## SIRT7 – NAD-dependent protein deacetylase sirtuin-7, Homo sapiens

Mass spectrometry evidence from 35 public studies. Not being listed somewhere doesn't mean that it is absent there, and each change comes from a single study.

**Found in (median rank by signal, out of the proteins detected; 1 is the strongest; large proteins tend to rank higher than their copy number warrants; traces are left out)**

• MD55A3 cells  rank 3300 of 7700 (1 study)
• mesenchymal stem cells  rank 3900 of 6300 (1 study)
• CD8+ CAR-T cells  rank 4000 of 6400 (1 study)
• CD4+ T cells  rank 4500 of 7700 (1 study)
• HCT116 cells  rank 4800 of 7800 (3 studies, 1900 to 6000)
• SW480 cells  rank 4500 of 6800 (2 studies, 3300 to 5700)
• KM12 cells  rank 4600 of 6700 (1 study)
• HMC3 cells  rank 5100 of 8200 (1 study)
• NCI-H660 cells  rank 5600 of 9500 (1 study)
• OV231 cells  rank 4900 of 7200 (1 study)
• HepG2 cells  rank 5000 of 7200 (1 study)
• PANC-1 cells  rank 5300 of 7800 (1 study)
• 1321N1 cells  rank 6300 of 11000 (1 study)
• MCF-7 cells  rank 5400 of 7700 (2 studies, 5300 to 5400)
• MIA PaCa-2 cells  rank 5900 of 8600 (1 study)
• LS180 cells  rank 6900 of 11000 (1 study)
• HEK293 cells  rank 7200 of 11000 (1 study)

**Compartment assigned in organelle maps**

• nucleus  NCI-H1975 cells, NCI-H2009 cells, NCI-H727 cells

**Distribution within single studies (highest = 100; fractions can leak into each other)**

• upper aerodigestive tract cancer cell lines 100, large intestine cancer cell lines 74, autonomic ganglia cancer cell lines 71, kidney cancer cell lines 70, down to prostate cancer cell lines 34
• MCF7 cells 100, SK-BR-3 cells 81, LCC2 cells 78, HCC70 cells 75, down to HCC1569 cells 43
• SUM149PT cells 100, MCF7 cells 97, HCC1143 cells 83, BT-20 cells 68, down to HCC1419 cells 50

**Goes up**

• human HT-1080 fibrosarcoma cells | elesclomol with CuCl2 vs vehicle (DMSO) | 1.4× (n=3)
• human Ff-I01 iPSCs differentiated into hepatocyte-like cells in 2D culture | day 7 of differentiation vs day 0 iPSCs | 2.3× (n=3)
• human Ff-I01 iPSCs differentiated into hepatocyte-like cells in 2D culture | day 9 of differentiation vs day 0 iPSCs | 2.7× (n=3)
• human Ff-I01 iPSCs differentiated into hepatocyte-like cells in 2D culture | day 11 of differentiation vs day 0 iPSCs | 2.5× (n=3)
• human Ff-I01 iPSCs differentiated into hepatocyte-like cells in 2D culture | day 13 of differentiation vs day 0 iPSCs | 1.7× (n=3)

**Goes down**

• primary B cells isolated from human peripheral blood and cultured | EBV infection (4 days) vs uninfected | 1.6× (n=3)
• primary B cells isolated from human peripheral blood and cultured | EBV infection (14 days) vs uninfected | 1.8× (n=3)
• human Calu-3 cells | SARS-CoV-2 infection (24 h) vs mock | 1.3× (n=3)
• human HCC827 lung adenocarcinoma cells | gefitinib-resistant HCC827/GR vs parental HCC827 | quantified only in HCC827 parental (n=3)
• proliferative early-passage human IMR90 lung fibroblasts | serum starvation (0.01% FBS, 1 day) vs complete medium | 2.3× (n=3)
• human induced pluripotent stem cells 201B7 vs human dermal fibroblasts HDF1388 in culture | iPSC 201B7 vs parental dermal fibroblasts | quantified only in Fibroblasts (n=3)
• lysosomes isolated by Lyso-IP from human K562 CRISPRi cells (total lysosomal extract) | ATP6V1E1 knockdown vs non-targeting control | 2.1× (n=3)
• human MDA-MB-231 breast cancer cells | palbociclib (7 days) vs DMSO, in serum-containing medium | 1.6× (n=2)
• human SU-DHL-6 diffuse large B cell lymphoma cells | EZH2 inhibitor vs DMSO | 1.9× (n=4)
• PMA-differentiated human THP-1 macrophages | MVA infection (12 h) vs mock-infected (12 h) | 1.5× (n=2)
• PMA-differentiated human THP-1 macrophages | MVA infection with cytosine arabinoside (12 h) vs mock-infected (12 h) | 1.6× (n=2)
• PMA-differentiated human THP-1 macrophages | heat-inactivated MVA (12 h) vs mock-infected (12 h) | 1.4× (n=2)

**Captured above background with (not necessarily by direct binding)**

• streptavidin pull-downs of biotinylated proteins from human A375 melanoma cells expressing TurboID-HMGB2 vs streptavidin pull-downs of biotinylated proteins from human A375 melanoma cells expressing nuclear-localized TurboID | TurboID-HMGB2 pull-down vs nuclear-localized TurboID control | 2.1× (n=3)
• anti-FLAG pull-downs from human HEK293T cells | Flag-YTHDC1 pull-down vs empty vector pull-down | quantified only in YTHDC1 WT (n=3)

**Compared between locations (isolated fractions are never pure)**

• Homo sapiens CD4+ T cells | nucleus vs cytosol, resting cells | 4.4× higher (n=3)